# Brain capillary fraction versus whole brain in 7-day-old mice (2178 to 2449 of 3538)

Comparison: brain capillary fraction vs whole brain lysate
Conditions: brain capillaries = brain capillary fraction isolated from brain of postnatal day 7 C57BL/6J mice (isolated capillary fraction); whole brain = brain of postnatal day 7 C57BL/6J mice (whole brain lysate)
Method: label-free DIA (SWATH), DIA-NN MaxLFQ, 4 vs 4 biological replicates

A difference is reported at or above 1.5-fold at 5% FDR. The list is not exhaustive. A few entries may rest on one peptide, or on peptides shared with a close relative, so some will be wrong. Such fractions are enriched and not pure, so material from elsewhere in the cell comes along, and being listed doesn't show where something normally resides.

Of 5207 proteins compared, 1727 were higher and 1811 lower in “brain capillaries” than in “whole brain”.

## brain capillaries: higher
gene name	protein id	fold change	same direction in	q
Spen	Q62504	2.4×	4/4	0.01
Ctdnep1	Q3TP92	2.4×	4/4	1e-05
Sf1	Q64213	2.4×	4/4	1e-05
Sf3b5	Q923D4	2.4×	4/4	0.0004
Pign	Q9R1S3	2.4×	4/4	0.03
Rhog	P84096	2.4×	4/4	7e-05
Pc	Q05920	2.4×	4/4	8e-07
Tfam	P40630	2.4×	4/4	8e-07
Pccb	Q99MN9	2.4×	4/4	2e-06
Nup188	Q6ZQH8	2.4×	4/4	1e-05
Srbd1	Q497V5	2.4×	4/4	0.0001
Cdc40	Q9DC48	2.4×	4/4	3e-05
Csnk1a1	Q8BK63	2.4×	4/4	1e-06
Erh	P84089	2.4×	4/4	4e-07
Ccdc51	Q3URS9	2.4×	4/4	1e-05
Arl6ip5	Q8R5J9	2.4×	4/4	4e-08
Ddx50	Q99MJ9	2.4×	4/4	3e-06
Cstf2	Q8BIQ5	2.4×	4/4	7e-05
FAM120A	Q6A0A9	2.3×	4/4	1e-06
Crocc	Q8CJ40	2.3×	4/4	0.0002
Dhx8	A2A4P0	2.3×	4/4	0.02
Snrpd1	P62315	2.3×	4/4	4e-07
Utp4	Q8R2N2	2.3×	4/4	6e-05
Slc7a8	Q9QXW9	2.3×	4/4	0.0002
Nop56	Q9D6Z1	2.3×	4/4	1e-07
Nup93	Q8BJ71	2.3×	4/4	2e-06
Homer3	Q99JP6	2.3×	3/3	0.009
Mcm2	P97310	2.3×	4/4	0.008
Pelp1	Q9DBD5	2.3×	4/4	0.0001
Itgb5	O70309	2.3×	4/4	0.0002
Prpf6	Q91YR7	2.3×	4/4	3e-07
Iap	P03975	2.3×	4/4	0.002
Calu	O35887	2.3×	4/4	2e-06
Pspc1	Q8R326	2.3×	4/4	3e-06
Cdc5l	Q6A068	2.3×	4/4	6e-07
Cyb5a	P56395	2.3×	4/4	2e-07
Pald1	P70261	2.3×	4/4	3e-05
Atad2b	E9Q166	2.3×	4/4	0.009
Sil1	Q9EPK6	2.3×	4/4	0.0003
Cdkl4	Q3TZA2	2.3×	2/2	0.005
Nup54	Q8BTS4	2.3×	4/4	3e-05
Nfib	P97863	2.3×	4/4	3e-05
Fut11	Q8BHC9	2.3×	4/4	0.002
Them6	Q80ZW2	2.3×	4/4	0.0008
Ccdc47	Q9D024	2.3×	4/4	5e-07
Dnajc13	D4AFX7	2.3×	4/4	3e-07
Abhd17a	Q99JW1	2.3×	4/4	0.03
Rfc2	Q9WUK4	2.3×	4/4	0.006
Yif1b	Q9CX30	2.3×	4/4	3e-05
Exosc4	Q921I9	2.3×	4/4	0.001
Nop14	Q8R3N1	2.3×	4/4	0.02
Mfsd1	Q9DC37	2.3×	4/4	0.004
Ero1a	Q8R180	2.3×	4/4	3e-05
Synj2bp	Q9D6K5	2.3×	4/4	1e-06
Gtf2i	Q9ESZ8	2.3×	4/4	3e-05
Slc7a2	P18581	2.3×	4/4	0.0001
Gemin4	Q6P6L6	2.3×	3/3	0.003
Pzp	Q61838	2.3×	4/4	0.02
Igf2bp3	Q9CPN8	2.3×	4/4	0.003
G6pc3	Q6NSQ9	2.3×	4/4	0.0007
Nubpl	Q9CWD8	2.3×	4/4	0.003
Lmnb2	P21619	2.3×	4/4	3e-07
Pop1	Q8K205	2.3×	4/4	0.0007
Erlec1	Q8VEH8	2.3×	4/4	2e-05
Isoc2a	P85094	2.3×	4/4	1e-05
Fzd7	Q61090	2.3×	4/4	0.01
Ermp1	Q3UVK0	2.3×	4/4	1e-06
Snrpf	P62307	2.3×	4/4	6e-06
Ercc4	Q9QZD4	2.3×	4/4	0.001
Nt5dc2	A0A2I3BR81	2.3×	4/4	1e-06
Prpf38a	Q4FK66	2.3×	4/4	9e-06
Ruvbl1	P60122	2.3×	4/4	5e-07
Mtrex	Q9CZU3	2.3×	4/4	9e-05
Arglu1	Q3UL36	2.3×	4/4	3e-07
Chtop	Q9CY57	2.3×	4/4	0.0008
Eif4a3	Q91VC3	2.3×	4/4	1e-07
Bysl	O54825	2.3×	4/4	0.001
Polr2f	P61219	2.2×	4/4	0.002
Msh6	P54276	2.2×	3/3	8e-06
Smu1	Q3UKJ7	2.2×	4/4	4e-07
Sdcbp	O08992	2.2×	4/4	0.02
Hnrnph2	P70333	2.2×	4/4	0.002
Lemd2	Q6DVA0	2.2×	4/4	2e-05
Cdk11b	P24788	2.2×	4/4	0.002
Icmt	Q9EQK7	2.2×	4/4	0.0006
Ptpmt1	Q66GT5	2.2×	4/4	0.001
Sf3a1	Q8K4Z5	2.2×	4/4	4e-07
P10404	P10404	2.2×	4/4	0.003
Zdhhc3	Q8R173	2.2×	4/4	0.0003
Rrp12	Q6P5B0	2.2×	4/4	6e-05
Dpm3	Q9D1Q4	2.2×	4/4	2e-05
Snrpb2	Q9CQI7	2.2×	4/4	4e-07
Pomt2	Q8BGQ4	2.2×	4/4	0.007
Snrpb/Snrpn	P27048	2.2×	4/4	5e-07
Fads3	Q9JJE7	2.2×	4/4	0.001
Ddx46	Q569Z5	2.2×	4/4	0.0002
Sf3b6	P59708	2.2×	4/4	1e-05
Kiaa2013	Q91X21	2.2×	4/4	0.02
Yy1	Q00899	2.2×	4/4	0.01
Ak2	Q9WTP6	2.2×	4/4	2e-07
Mcm5	P49718	2.2×	4/4	0.007
Srsf7	Q8BL97	2.2×	4/4	7e-07
Npc1	O35604	2.2×	4/4	6e-05
Gnai2	P08752	2.2×	4/4	2e-07
Sh3bp4	Q921I6	2.2×	4/4	0.0008
Ints2	Q80UK8	2.2×	4/4	0.01
Aldh4a1	Q8CHT0	2.2×	4/4	2e-06
Rbm8a	Q9CWZ3	2.2×	4/4	3e-07
Sacm1l	Q9EP69	2.2×	4/4	8e-07
Mpzl1	Q3TEW6	2.2×	4/4	0.0002
Shmt2	Q9CZN7	2.2×	4/4	1e-07
Kdm1b	Q8CIG3	2.2×	4/4	0.004
Ppox	P51175	2.2×	4/4	3e-05
Slc9a1	Q61165	2.2×	4/4	0.0004
Armcx1	Q9CX83	2.2×	4/4	0.002
Cemip2	Q5FWI3	2.2×	4/4	8e-05
Sf3b4	Q8QZY9	2.2×	4/4	0.0004
Hacl1	Q9QXE0	2.2×	4/4	0.02
Hspb1	P14602	2.2×	4/4	0.03
Slc35b2	Q91ZN5	2.2×	4/4	2e-05
Rbm17	Q8JZX4	2.2×	4/4	5e-05
Golt1b	Q9CR60	2.2×	4/4	2e-05
Sf3a3	Q9D554	2.2×	4/4	5e-07
Gtf3c1	Q8K284	2.2×	4/4	0.04
Cdipt	Q8VDP6	2.1×	4/4	8e-07
Phf5a	P83870	2.1×	4/4	2e-05
Mcee	Q9D1I5	2.1×	4/4	0.0009
Rrs1	Q9CYH6	2.1×	4/4	4e-05
Snrnp40	Q6PE01	2.1×	4/4	3e-06
Rer1	Q9CQU3	2.1×	4/4	2e-05
Nol9	Q3TZX8	2.1×	4/4	0.006
Scaper	F8VQ70	2.1×	4/4	0.002
Mbnl2/Mbnl1	Q8C181	2.1×	4/4	0.001
Trio	Q0KL02	2.1×	4/4	4e-07
Acp6	Q8BP40	2.1×	4/4	7e-05
Supt5h	O55201	2.1×	4/4	5e-05

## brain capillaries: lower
gene	protein id	fold change	same direction in	q
Psme1	P97371	2.6×	4/4	3e-07
Purb/Pura/Purg	O35295	2.6×	4/4	2e-07
Wdr13	Q91V09	2.6×	4/4	0.003
Efhd2	Q9D8Y0	2.6×	4/4	0.0004
Akt2	Q60823	2.6×	3/3	0.002
Gnb4/Gnb1/Gnb2/…	P29387	2.6×	4/4	3e-08
Psmd4	O35226	2.6×	4/4	2e-05
Ephb3/Ephb4/Ephb2/…	P54754	2.6×	4/4	4e-06
Dynll2	Q9D0M5	2.6×	4/4	1e-07
Psme3	P61290	2.6×	4/4	0.003
Cdip1	Q9DB75	2.6×	2/2	0.0009
Ap1m1	P35585	2.6×	4/4	4e-07
Fam169a	Q5XG69	2.6×	3/3	0.001
Nt5c	Q9JM14	2.6×	3/3	0.0003
Gmppb	Q8BTZ7	2.6×	3/3	0.0001
Gucy1a1	Q9ERL9	2.6×	4/4	3e-05
Adh1	P00329	2.6×	3/3	0.0004
Letmd1	Q924L1	2.6×	4/4	0.003
Pak2	Q8CIN4	2.6×	4/4	0.0002
Pfkp	Q9WUA3	2.6×	4/4	2e-06
Rap2a	Q80ZJ1	2.6×	4/4	2e-05
B4galnt1	Q09200	2.6×	4/4	0.0001
Psma6	Q9QUM9	2.6×	4/4	8e-07
Psmd1	Q3TXS7	2.6×	4/4	5e-07
Rap1gap	A2ALS5	2.6×	3/3	0.01
Gnb1	P62874	2.6×	4/4	7e-08
Smap1	Q91VZ6	2.6×	4/4	1e-06
Twf2	Q9Z0P5	2.6×	4/4	0.0001
Rhoc/Rhoa	Q62159	2.6×	4/4	2e-08
Nasp	Q99MD9	2.6×	3/3	9e-05
Carm1	Q9WVG6	2.6×	4/4	2e-05
Galnt17	Q7TT15	2.6×	2/2	0.004
Eif2b4	Q61749	2.6×	4/4	4e-05
Gsk3a/Gsk3b	Q2NL51	2.6×	4/4	8e-07
Drg1	P32233	2.6×	4/4	4e-05
Psmd13	Q9WVJ2	2.6×	4/4	2e-07
Fdft1	P53798	2.5×	4/4	6e-06
Dctn6	Q9WUB4	2.5×	4/4	8e-05
Nipsnap1	O55125	2.5×	4/4	0.0001
Vcan	Q62059	2.5×	4/4	5e-05
Wdr77	Q99J09	2.5×	4/4	3e-05
Atp4a/Atp1a3/Atp1a2/…	Q64436	2.5×	4/4	1e-07
Psmc3	O88685	2.5×	4/4	8e-07
Ap1s2	Q9DB50	2.5×	4/4	0.0004
Dctn1	O08788	2.5×	4/4	3e-07
Cuta	Q9CQ89	2.5×	4/4	0.0002
Psmc6	P62334	2.5×	4/4	3e-07
Coasy	Q9DBL7	2.5×	4/4	0.0002
Dnajc5	P60904	2.5×	4/4	7e-06
Dennd10	Q9D8N2	2.5×	2/2	0.006
Srgap1	Q91Z69	2.5×	4/4	0.0006
Ttyh1	Q9D3A9	2.5×	4/4	8e-07
Hnrnph3	D3Z3N4	2.5×	4/4	5e-05
Rnf214	Q8BFU3	2.5×	2/2	0.01
Commd10	Q8JZY2	2.5×	4/4	0.001
Tars1	Q9D0R2	2.5×	4/4	5e-05
Ociad2	Q9D8W7	2.5×	4/4	0.004
Sorcs2	Q9EPR5	2.5×	4/4	7e-06
Dctn2	Q99KJ8	2.5×	4/4	5e-07
Mpst	Q99J99	2.5×	4/4	1e-05
Prmt8/Prmt1	Q6PAK3	2.5×	4/4	5e-06
Paip1	Q8VE62	2.5×	4/4	4e-06
Serpine2	Q07235	2.5×	4/4	4e-05
Sugt1	Q9CX34	2.5×	4/4	4e-05
Vps36	Q91XD6	2.5×	2/2	0.007
Reep2	Q8VCD6	2.5×	2/2	0.001
Chmp2b	Q8BJF9	2.5×	4/4	2e-05
Myl6b	Q8CI43	2.5×	4/4	0.02
Tprkb	Q8QZZ7	2.5×	2/2	0.002
Ppp1cc	P63087	2.5×	4/4	4e-07
Vps50	Q8CI71	2.5×	3/3	0.0008
Agl	F8VPN4	2.5×	4/4	0.0003
Apeh	Q8R146	2.5×	4/4	0.003
Gabra3	P26049	2.5×	4/4	0.004
Commd2	Q8BXC6	2.5×	3/3	0.004
Vps51	Q3UVL4	2.5×	4/4	5e-06
Tbck	Q8BM85	2.5×	2/2	0.007
Flot2	Q60634	2.5×	4/4	9e-07
Cops4	O88544	2.5×	4/4	2e-06
Psmd3	P14685	2.5×	4/4	8e-07
Ddx19a	Q61655	2.5×	4/4	1e-05
Srgap2	Q91Z67	2.5×	4/4	9e-07
Set	Q9EQU5	2.5×	4/4	8e-07
Psd3	Q2PFD7	2.5×	4/4	4e-05
Usp4/Usp15/Usp11	P35123	2.5×	4/4	0.0002
Nptxr	Q99J85	2.5×	4/4	9e-05
Hdac6	Q9Z2V5	2.5×	4/4	1e-05
Pfdn4	Q3UWL8	2.5×	2/2	4e-05
Gss	P51855	2.5×	2/2	0.002
Uprt	B1AVZ0	2.5×	2/2	0.04
Scoc	Q78YZ6	2.4×	4/4	0.001
Mras	O08989	2.4×	3/3	4e-05
Arhgap35	Q91YM2	2.4×	3/3	0.0003
Lrrc40	Q9CRC8	2.4×	3/3	0.0004
Hars1/Hars2	Q61035	2.4×	4/4	2e-06
Tcaf1	Q8BNE1	2.4×	3/3	0.0002
Gabrb2	P63137	2.4×	3/3	0.0001
Ap2m1	P84091	2.4×	4/4	3e-08
Stub1	Q9WUD1	2.4×	4/4	2e-05
Ppp1r9b	Q6R891	2.4×	4/4	9e-06
Idi1	P58044	2.4×	4/4	0.0007
Naa30	Q8CES0	2.4×	4/4	0.006
Psmb3	Q9R1P1	2.4×	4/4	5e-06
Sar1a	P36536	2.4×	4/4	5e-05
Pclo	Q9QYX7	2.4×	4/4	0.002
Satb2	Q8VI24	2.4×	3/3	0.003
Atp2b3	Q0VF55	2.4×	4/4	3e-06
Slc25a25/Slc25a23	A2ASZ8	2.4×	4/4	0.002
Vps41	Q5KU39	2.4×	4/4	0.005
Lasp1	Q61792	2.4×	4/4	4e-06
Gucy1a2	F8VQK3	2.4×	4/4	0.0003
Plp1	P60202	2.4×	2/2	0.02
Rtl8b	Q9D1F0	2.4×	4/4	0.002
Vps39	Q8R5L3	2.4×	4/4	0.02
Cops7a	Q9CZ04	2.4×	4/4	3e-05
Rab30	Q923S9	2.4×	4/4	0.0001
Pacs2	Q3V3Q7	2.4×	3/3	0.0003
Dctn3	Q9Z0Y1	2.4×	4/4	3e-07
Etf1	Q8BWY3	2.4×	4/4	2e-05
Mat2b	Q99LB6	2.4×	4/4	4e-05
Hnrnpd/Hnrnpdl	Q60668	2.4×	4/4	0.002
Ube3a	O08759	2.4×	4/4	6e-06
Pdxdc1	Q99K01	2.4×	4/4	0.0005
Snx27	Q3UHD6	2.4×	4/4	4e-06
Trappc9	Q3U0M1	2.4×	4/4	0.0008
Pum1	Q80U78	2.4×	4/4	3e-05
Oxct1	Q9D0K2	2.4×	4/4	0.0002
Kras/Hras	P32883	2.4×	4/4	1e-06
Rabgap1	A2AWA9	2.4×	3/3	5e-05
Alad	P10518	2.4×	4/4	5e-05
Aip	O08915	2.4×	4/4	0.0005
Usp15	Q8R5H1	2.4×	4/4	0.0006
Rab22a/Rab31	P35285	2.4×	4/4	0.0001
Nmt2	O70311	2.4×	4/4	0.0001
Nrxn3	Q6P9K9	2.4×	4/4	0.001
Rab6b	P61294	2.4×	4/4	6e-05